Cer 16:0;O3/24:1

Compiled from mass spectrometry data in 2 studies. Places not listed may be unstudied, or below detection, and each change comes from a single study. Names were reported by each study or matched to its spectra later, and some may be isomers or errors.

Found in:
- skeletal muscle (Danio rerio); 1 study
- ear skin (Mus musculus); 1 study

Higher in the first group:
- Fads2 knockout vs wild type — ear skin of 8-10 week old male C57BL/6J mice — 1.5× (n=3)